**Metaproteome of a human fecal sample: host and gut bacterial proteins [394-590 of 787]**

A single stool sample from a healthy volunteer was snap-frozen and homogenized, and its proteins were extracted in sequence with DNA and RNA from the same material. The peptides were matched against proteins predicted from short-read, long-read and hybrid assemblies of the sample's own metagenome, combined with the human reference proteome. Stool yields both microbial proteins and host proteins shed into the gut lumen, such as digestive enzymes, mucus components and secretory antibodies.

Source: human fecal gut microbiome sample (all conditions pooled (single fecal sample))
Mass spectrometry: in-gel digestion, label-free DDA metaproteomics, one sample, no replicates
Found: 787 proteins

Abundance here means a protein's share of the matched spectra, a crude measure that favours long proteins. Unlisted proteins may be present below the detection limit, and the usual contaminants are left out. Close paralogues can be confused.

| rank | gene | protein name | matched species | abundance (%) |
| --- | --- | --- | --- | --- |
| 394 | HKQ55_13915 | Cell surface protein | Phocaeicola vulgatus | 0.067 |
| 395 | atpD_1 | ATP synthase subunit beta | Agathobacter rectalis | 0.067 |
| 396 | PL594_11910 | PL29 family lyase N-terminal domain-containing protein | Phocaeicola vulgatus | 0.067 |
| 397 | dnaK | Chaperone protein DnaK | Phocaeicola vulgatus | 0.067 |
| 398 | DW011_17125 | Fumarate hydratase class I | Bacteroides thetaiotaomicron | 0.067 |
| 399 | ANACAC_03049 | Glutamate dehydrogenase | Anaerostipes caccae | 0.067 |
| 400 | pflB | Formate acetyltransferase | Agathobacter rectalis | 0.067 |
| 401 | VIC01_04309 | Uncharacterized protein | Phocaeicola vulgatus | 0.067 |
| 402 | GAY01_17890 | Elongation factor G | Phocaeicola vulgatus | 0.067 |
| 403 | DW831_17530 | Glutamate dehydrogenase | Bacteroides uniformis | 0.067 |
| 404 | argG | Argininosuccinate synthase | Blautia wexlerae | 0.067 |
| 405 | rpsG | Small ribosomal subunit protein uS7 | Phocaeicola vulgatus | 0.067 |
| 406 | gno_2 | 3-oxoacyl-ACP reductase | Faecalibacterium prausnitzii | 0.067 |
| 407 | ERS852523_00925 | Protein of uncharacterized function (DUF2961) | Blautia wexlerae | 0.067 |
| 408 | ANACAC_01372 | NIF system FeS cluster assembly NifU N-terminal domain-containing protein | Anaerostipes caccae | 0.056 |
| 409 | tpiA | Triosephosphate isomerase | Agathobacter rectalis | 0.056 |
| 410 | rbr | Rubrerythrin | Phocaeicola vulgatus | 0.056 |
| 411 | asd2 | Aspartate-semialdehyde dehydrogenase 2 | Blautia wexlerae | 0.056 |
| 412 | pfkA | Pyrophosphate--fructose 6-phosphate 1-phosphotransferase | Bacteroides uniformis | 0.056 |
| 413 | fusA | Elongation factor G | Phocaeicola vulgatus | 0.056 |
| 414 | adhE_4 | Aldehyde-alcohol dehydrogenase | Blautia wexlerae | 0.056 |
| 415 | atpD_1 | ATP synthase subunit beta | Faecalibacterium prausnitzii | 0.056 |
| 416 | KLK1 | Kallikrein-1 | Homo sapiens | 0.056 |
| 417 | rplP | Large ribosomal subunit protein uL16 | Faecalibacterium prausnitzii | 0.056 |
| 418 | Bun01g_28750 | Heat shock protein Hsp20 | Bacteroides uniformis | 0.056 |
| 419 | rpsB | Small ribosomal subunit protein uS2 | Blautia wexlerae | 0.056 |
| 420 | glcK_2 | Glucokinase | Bacteroides thetaiotaomicron | 0.056 |
| 421 | G4952_00250 | Class II aldolase/adducin family protein | Blautia wexlerae | 0.056 |
| 422 | DWY38_04230 | Glutamate dehydrogenase | Agathobacter rectalis | 0.056 |
| 423 | rpsH | Small ribosomal subunit protein uS8 | Phocaeicola vulgatus | 0.056 |
| 424 | MUC5AC | Mucin-5AC | Homo sapiens | 0.056 |
| 425 | uxuA | Mannonate dehydratase | Faecalibacterium prausnitzii | 0.056 |
| 426 | IGKV4-1 | Immunoglobulin kappa variable 4-1 | Homo sapiens | 0.056 |
| 427 | rplO | Large ribosomal subunit protein uL15 | Blautia wexlerae | 0.056 |
| 428 | rpsQ | 30S ribosomal protein S17 | Faecalibacterium prausnitzii | 0.056 |
| 429 | GT728_12165 | Substrate-binding domain-containing protein | Blautia wexlerae | 0.056 |
| 430 | GAY17_04475 | Type VI secretion system needle protein Hcp | Phocaeicola vulgatus | 0.056 |
| 431 | DW831_11245 | Peptidylprolyl isomerase | Bacteroides uniformis | 0.056 |
| 432 | asnS | Asparagine--tRNA ligase | Agathobacter rectalis | 0.056 |
| 433 | DXB72_08475 | short-chain-enoyl-CoA hydratase | Agathobacter rectalis | 0.056 |
| 434 | DXD13_10980 | 4Fe-4S dicluster domain-containing protein | Agathobacter rectalis | 0.056 |
| 435 | ilvD | Dihydroxy-acid dehydratase | Phocaeicola vulgatus | 0.056 |
| 436 | purM | Phosphoribosylformylglycinamidine cyclo-ligase | Faecalibacterium prausnitzii | 0.056 |
| 437 | prs | ribose-phosphate diphosphokinase | Phocaeicola vulgatus | 0.056 |
| 438 | rplV | Large ribosomal subunit protein uL22 | Faecalibacterium prausnitzii | 0.056 |
| 439 | rpsI | Small ribosomal subunit protein uS9 | Blautia wexlerae | 0.056 |
| 440 | rplK | Large ribosomal subunit protein uL11 | Blautia wexlerae | 0.056 |
| 441 | ulaF_2 | L-ribulose-5-phosphate 4-epimerase | Blautia wexlerae | 0.056 |
| 442 | sbpA_1 | Multiple sugar-binding periplasmic protein sbpA | Blautia wexlerae | 0.056 |
| 443 | gpmI | 2,3-bisphosphoglycerate-independent phosphoglycerate mutase | Blautia wexlerae | 0.056 |
| 444 | glyA | Serine hydroxymethyltransferase | Agathobacter rectalis | 0.056 |
| 445 | recA | Protein RecA | Phocaeicola vulgatus | 0.056 |
| 446 | ERS852478_01304 | IMP cyclohydrolase | Blautia wexlerae | 0.056 |
| 447 | ntpB | H+transporting two-sector ATPase alpha/beta subunit central region | Phocaeicola vulgatus | 0.056 |
| 448 | C4N21_06265 | Twitching motility protein PilT | Faecalibacterium prausnitzii | 0.056 |
| 449 | xylB_2 | Xylulose kinase | Blautia wexlerae | 0.056 |
| 450 | CKMT1A | Creatine kinase U-type, mitochondrial | Homo sapiens | 0.056 |
| 451 | rpsD | Small ribosomal subunit protein uS4 | Blautia wexlerae | 0.056 |
| 452 | CGS56_03555 | Twin-arginine translocation signal domain-containing protein | Faecalibacterium prausnitzii | 0.056 |
| 453 | purH | Bifunctional purine biosynthesis protein PurH | Phocaeicola vulgatus | 0.056 |
| 454 | pgiA | Glucose-6-phosphate isomerase | Bacteroides thetaiotaomicron | 0.056 |
| 455 | gfo | Gfo/Idh/MocA family oxidoreductase | Blautia wexlerae | 0.056 |
| 456 | ERS852557_01245 | Porin | Bacteroides thetaiotaomicron | 0.056 |
| 457 | guaB | Inosine-5'-monophosphate dehydrogenase | Blautia wexlerae | 0.056 |
| 458 | DXC80_11600 | succinate dehydrogenase | Bacteroides uniformis | 0.056 |
| 459 | MME | Neprilysin | Homo sapiens | 0.056 |
| 460 | groL | Chaperonin GroEL | Anaerostipes caccae | 0.056 |
| 461 | DW001_01040 | Oxaloacetate decarboxylase subunit alpha | Agathobacter rectalis | 0.056 |
| 462 | CGS58_10730 | Butanol dehydrogenase | Faecalibacterium prausnitzii | 0.056 |
| 463 | frdB | Fumarate reductase iron-sulfur protein | Phocaeicola vulgatus | 0.056 |
| 464 | rpoC | DNA-directed RNA polymerase subunit beta' | Faecalibacterium prausnitzii | 0.056 |
| 465 | aspS | Aspartate--tRNA(Asp/Asn) ligase | Blautia wexlerae | 0.056 |
| 466 | rpsL | Small ribosomal subunit protein uS12 | Agathobacter rectalis | 0.056 |
| 467 | rplB | Large ribosomal subunit protein uL2 | Agathobacter rectalis | 0.056 |
| 468 | rplO | Large ribosomal subunit protein uL15 | Phocaeicola vulgatus | 0.056 |
| 469 | leuA | 2-isopropylmalate synthase | Phocaeicola vulgatus | 0.056 |
| 470 | BvMPK_2925 | Magnesium chelatase, subunit I | Phocaeicola vulgatus | 0.056 |
| 471 | rpsJ | Small ribosomal subunit protein uS10 | Phocaeicola vulgatus | 0.056 |
| 472 | rplD | Large ribosomal subunit protein uL4 | Agathobacter rectalis | 0.056 |
| 473 | rmlA1 | Glucose-1-phosphate thymidylyltransferase | Faecalibacterium prausnitzii | 0.056 |
| 474 | rfbB | dTDP-glucose 4,6-dehydratase | Faecalibacterium prausnitzii | 0.056 |
| 475 | glgC_3 | Glucose-1-phosphate adenylyltransferase | Blautia wexlerae | 0.056 |
| 476 | rplU | Large ribosomal subunit protein bL21 | Faecalibacterium prausnitzii | 0.056 |
| 477 | ERS852478_02857 | Extracellular solute-binding protein | Blautia wexlerae | 0.056 |
| 478 | DXC07_12355 | Glycosyl hydrolase | Bacteroides uniformis | 0.056 |
| 479 | G4312_11090 | Glycoside hydrolase family 43 protein | Agathobacter rectalis | 0.056 |
| 480 | lysS | Lysine--tRNA ligase | Bacteroides uniformis | 0.056 |
| 481 | BWLFYP14_03023 | Carbohydrate ABC transporter substrate-binding protein | Blautia wexlerae | 0.056 |
| 482 | pyrB | Aspartate carbamoyltransferase | Phocaeicola vulgatus | 0.056 |
| 483 | purL | Phosphoribosylformylglycinamidine synthase | Bacteroides thetaiotaomicron | 0.056 |
| 484 | GKD85_04890 | NAD(P)-binding protein | Faecalibacterium prausnitzii | 0.056 |
| 485 | GAP48_13160 | Large ribosomal subunit protein uL10 | Bacteroides uniformis | 0.056 |
| 486 | asd | Aspartate-semialdehyde dehydrogenase | Phocaeicola vulgatus | 0.056 |
| 487 | GKE10_10315 | Extracellular solute-binding protein | Faecalibacterium prausnitzii | 0.056 |
| 488 | GKD95_05140 | Tagaturonate reductase | Faecalibacterium prausnitzii | 0.056 |
| 489 | Bun01g_18100 | Aminopeptidase | Bacteroides uniformis | 0.056 |
| 490 | PO127_19700 | Surface protein | Bacteroides thetaiotaomicron | 0.056 |
| 491 | mgsA | Methylglyoxal synthase | Phocaeicola vulgatus | 0.056 |
| 492 | ychF | Ribosome-binding ATPase YchF | Blautia wexlerae | 0.056 |
| 493 | rpsL | Small ribosomal subunit protein uS12 | Phocaeicola vulgatus | 0.056 |
| 494 | DXB37_16275 | TonB-dependent receptor | Bacteroides uniformis | 0.056 |
| 495 | G4952_09520 | Phosphoribosylformylglycinamidine synthase | Blautia wexlerae | 0.056 |
| 496 | DW172_14260 | Hydratase | Agathobacter rectalis | 0.056 |
| 497 | DW873_16990 | Branched-chain-amino-acid aminotransferase | Bacteroides uniformis | 0.056 |
| 498 | DW172_10375 | Glutamine synthetase type III | Agathobacter rectalis | 0.056 |
| 499 | DW150_15055 | Phosphoribosylaminoimidazolecarboxamide formyltransferase | Phocaeicola vulgatus | 0.056 |
| 500 | DW150_02545 | TonB-dependent receptor | Phocaeicola vulgatus | 0.056 |
| 501 | SERPINC1 | Antithrombin-III | Homo sapiens | 0.056 |
| 502 | serC | Phosphoserine aminotransferase | Anaerostipes caccae | 0.056 |
| 503 | pyrB | Aspartate carbamoyltransferase | Blautia wexlerae | 0.056 |
| 504 | rplN | Large ribosomal subunit protein uL14 | Faecalibacterium prausnitzii | 0.045 |
| 505 | G4952_07925 | ABC transporter substrate-binding protein | Blautia wexlerae | 0.045 |
| 506 | purC | Phosphoribosylaminoimidazole-succinocarboxamide synthase | Agathobacter rectalis | 0.045 |
| 507 | DW038_02690 | Phosphoribosylaminoimidazolecarboxamide formyltransferase | Agathobacter rectalis | 0.045 |
| 508 | rplB | Large ribosomal subunit protein uL2 | Faecalibacterium prausnitzii | 0.045 |
| 509 | C4N22_04460 | Phosphoglucomutase | Faecalibacterium prausnitzii | 0.045 |
| 510 | DW011_11285 | Aminotransferase | Bacteroides thetaiotaomicron | 0.045 |
| 511 | ERS852478_02697 | ABC transporter substrate-binding protein | Blautia wexlerae | 0.045 |
| 512 | ackA | Acetate kinase | Agathobacter rectalis | 0.045 |
| 513 | GT728_06735 | Uncharacterized protein | Blautia wexlerae | 0.045 |
| 514 | rpoB | DNA-directed RNA polymerase subunit beta | Blautia wexlerae | 0.045 |
| 515 | BatF92_33610 | Energy transducer TonB | Bacteroides thetaiotaomicron | 0.045 |
| 516 | rplS | Large ribosomal subunit protein bL19 | Bacteroides thetaiotaomicron | 0.045 |
| 517 | pyrK_1 | Dihydrdoorotate oxidase B, electron transfer subunit | Blautia wexlerae | 0.045 |
| 518 | rplQ | Large ribosomal subunit protein bL17 | Phocaeicola vulgatus | 0.045 |
| 519 | purA_1 | Adenylosuccinate synthetase | Faecalibacterium prausnitzii | 0.045 |
| 520 | C4N22_01955 | ABC transporter substrate-binding protein | Faecalibacterium prausnitzii | 0.045 |
| 521 | rpsI | Small ribosomal subunit protein uS9 | Agathobacter rectalis | 0.045 |
| 522 | G4952_15905 | MBG domain-containing protein | Blautia wexlerae | 0.045 |
| 523 | rpsK | Small ribosomal subunit protein uS11 | Phocaeicola vulgatus | 0.045 |
| 524 | rplF | Large ribosomal subunit protein uL6 | Blautia wexlerae | 0.045 |
| 525 | CGS50_006545 | 50S ribosomal protein L23 | Faecalibacterium prausnitzii | 0.045 |
| 526 | rplS | Large ribosomal subunit protein bL19 | Agathobacter rectalis | 0.045 |
| 527 | LAMP2 | Lysosome-associated membrane glycoprotein 2 | Homo sapiens | 0.045 |
| 528 | REG1A | Lithostathine-1-alpha | Homo sapiens | 0.045 |
| 529 | CLPS | Colipase | Homo sapiens | 0.045 |
| 530 | nifS | Cysteine desulfurase IscS | Blautia wexlerae | 0.045 |
| 531 | ANXA11 | Annexin A11 | Homo sapiens | 0.045 |
| 532 | pfkA | ATP-dependent 6-phosphofructokinase | Agathobacter rectalis | 0.045 |
| 533 | CE91St12_08200 | Glycoside hydrolase | Bacteroides uniformis | 0.045 |
| 534 | rplY | Large ribosomal subunit protein bL25 | Blautia wexlerae | 0.045 |
| 535 | scrK | Fructokinase | Faecalibacterium prausnitzii | 0.045 |
| 536 | rpsP | Small ribosomal subunit protein bS16 | Phocaeicola vulgatus | 0.045 |
| 537 | dapL | LL-diaminopimelate aminotransferase | Agathobacter rectalis | 0.045 |
| 538 | typA | Large ribosomal subunit assembly factor BipA | Agathobacter rectalis | 0.045 |
| 539 | rplL | Large ribosomal subunit protein bL12 | Agathobacter rectalis | 0.045 |
| 540 | DW001_07210 | non-reducing end alpha-L-arabinofuranosidase | Agathobacter rectalis | 0.045 |
| 541 | typA | Large ribosomal subunit assembly factor BipA | Faecalibacterium prausnitzii | 0.045 |
| 542 | CGS50_014625 | Cytidylate kinase-like family protein | Faecalibacterium prausnitzii | 0.045 |
| 543 | rpsE | Small ribosomal subunit protein uS5 | Faecalibacterium prausnitzii | 0.045 |
| 544 | B5G17_04325 | argininosuccinate synthase | Bacteroides uniformis | 0.045 |
| 545 | rplQ | Large ribosomal subunit protein bL17 | Blautia wexlerae | 0.045 |
| 546 | lysS | Lysine--tRNA ligase | Faecalibacterium prausnitzii | 0.045 |
| 547 | POZ10_11915 | Phosphoenolpyruvate carboxykinase (ATP) | Bacteroides uniformis | 0.045 |
| 548 | fba | Fructose-1,6-bisphosphate aldolase, class II | Anaerostipes caccae | 0.045 |
| 549 | MYH1 | Myosin-1 | Homo sapiens | 0.045 |
| 550 | C4N22_07230 | branched-chain-amino-acid transaminase | Faecalibacterium prausnitzii | 0.045 |
| 551 | cysK | Cysteine synthase | Faecalibacterium prausnitzii | 0.045 |
| 552 | araD | L-ribulose-5-phosphate 4-epimerase | Agathobacter rectalis | 0.045 |
| 553 | LD38_15615 | Adenylosuccinate lyase | Agathobacter rectalis | 0.045 |
| 554 | pgi | Glucose-6-phosphate isomerase | Faecalibacterium prausnitzii | 0.045 |
| 555 | uxaC | Uronate isomerase | Faecalibacterium prausnitzii | 0.045 |
| 556 | B5G17_02110 | Uncharacterized protein | Bacteroides uniformis | 0.045 |
| 557 | atpA_2 | V-type ATP synthase alpha chain | Phocaeicola vulgatus | 0.045 |
| 558 | rplR | Large ribosomal subunit protein uL18 | Blautia wexlerae | 0.045 |
| 559 | glgC_2 | Glucose-1-phosphate adenylyltransferase | Blautia wexlerae | 0.045 |
| 560 | ftsZ | Cell division protein FtsZ | Blautia wexlerae | 0.045 |
| 561 | dnaK_1 | Chaperone protein DnaK | Agathobacter rectalis | 0.045 |
| 562 | rplQ | Large ribosomal subunit protein bL17 | Agathobacter rectalis | 0.045 |
| 563 | ptsI_2 | Phosphoenolpyruvate-protein phosphotransferase | Faecalibacterium prausnitzii | 0.045 |
| 564 | rpoA | DNA-directed RNA polymerase subunit alpha | Faecalibacterium prausnitzii | 0.045 |
| 565 | BvMPK_3959 | NADP-dependent malic enzyme | Phocaeicola vulgatus | 0.045 |
| 566 | rplD | Large ribosomal subunit protein uL4 | Phocaeicola vulgatus | 0.045 |
| 567 | rpsH | Small ribosomal subunit protein uS8 | Agathobacter rectalis | 0.045 |
| 568 | mdh_2 | Malate dehydrogenase | Phocaeicola vulgatus | 0.045 |
| 569 | rplK | Large ribosomal subunit protein uL11 | Phocaeicola vulgatus | 0.045 |
| 570 | nusA | Transcription termination/antitermination protein NusA | Phocaeicola vulgatus | 0.045 |
| 571 | rplF | Large ribosomal subunit protein uL6 | Bacteroides thetaiotaomicron | 0.045 |
| 572 | P0DOX5 | Immunoglobulin gamma-1 heavy chain | Homo sapiens | 0.045 |
| 573 | porA_2 | Pyruvate ferredoxin/flavodoxin oxidoreductase | Bacteroides thetaiotaomicron | 0.045 |
| 574 | tal | Probable transaldolase | Blautia wexlerae | 0.045 |
| 575 | kbl | 2-amino-3-ketobutyrate coenzyme A ligase | Bacteroides thetaiotaomicron | 0.045 |
| 576 | DWX06_14690 | Lactaldehyde reductase | Agathobacter rectalis | 0.045 |
| 577 | rfbA | Glucose-1-phosphate thymidylyltransferase | Agathobacter rectalis | 0.045 |
| 578 | FYL31_15005 | Rubrerythrin | Agathobacter rectalis | 0.045 |
| 579 | serS | Serine--tRNA ligase | Blautia wexlerae | 0.045 |
| 580 | C4N26_01915 | Tagatose-bisphosphate aldolase | Faecalibacterium prausnitzii | 0.045 |
| 581 | BvMPK_1010 | Lactaldehyde reductase | Phocaeicola vulgatus | 0.045 |
| 582 | DXD90_02270 | TonB-dependent receptor | Bacteroides uniformis | 0.045 |
| 583 | fprA | MBL fold metallo-hydrolase | Blautia wexlerae | 0.045 |
| 584 | LTF | Lactotransferrin | Homo sapiens | 0.045 |
| 585 | ADA | Adenosine deaminase | Homo sapiens | 0.045 |
| 586 | ANACAC_00151 | Isocitrate dehydrogenase | Anaerostipes caccae | 0.045 |
| 587 | G4952_13650 | Sugar ABC transporter substrate-binding protein | Blautia wexlerae | 0.045 |
| 588 | codY | Global transcriptional regulator CodY | Blautia wexlerae | 0.045 |
| 589 | G4952_00060 | Arabinose isomerase | Blautia wexlerae | 0.045 |
| 590 | L0N01_03775 | Protein FixA | Phocaeicola vulgatus | 0.045 |